**pfkA – ATP-dependent 6-phosphofructokinase in Staphylococcus aureus**

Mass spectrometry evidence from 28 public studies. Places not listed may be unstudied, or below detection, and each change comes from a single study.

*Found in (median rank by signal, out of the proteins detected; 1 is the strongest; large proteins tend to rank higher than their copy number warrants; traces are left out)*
- cultured cells | no. 160 of 1300 (22 studies, middle half 85 to 210)

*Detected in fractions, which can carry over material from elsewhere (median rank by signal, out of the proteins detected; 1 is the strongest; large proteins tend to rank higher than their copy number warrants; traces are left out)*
- cultured cells, cell surface | no. 97 of 540 (2 studies)
- cultured cells, insoluble fraction | no. 130 of 600 (1 study)
- cultured cells, cytoplasm | no. 160 of 730 (1 study)
- cultured cells, culture medium | no. 190 of 950 (2 studies, 150 to 230)

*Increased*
- Staphylococcus aureus USA300 Lac (JE2) cells; 6 µM L15 (5 h) vs DMSO: 1.8x (n=4)
- Staphylococcus aureus JE2 (MRSA) cultures grown on agar; growth in milk vs growth on bovine serum: 1.7x (n=5)

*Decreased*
- S. aureus Newman cultured in TSB; crizotinib (0.5x MIC, 1 h) vs untreated: 1.7x (n=3)
- S. aureus Newman cultured in TSB; crizotinib (0.5x MIC, 2 h) vs untreated: 2.4x (n=3)
- cells of Staphylococcus aureus USA300 LAC grown in TSB; 16 h vs 3 h of growth: 1.5x (n=4)
- secreted proteins from Staphylococcus aureus USA300 LAC cultures grown in TSB; 6 h vs 3 h of growth: 1.5x (n=4)
- Staphylococcus aureus USA300 JE2 cultures in BHI broth; cefazolin (16 µg/mL) vs untreated: 1.5x (n=3)
- Staphylococcus aureus JE2 (MRSA) cultures grown on agar; growth on bovine serum vs growth on BHI: 2x (n=5)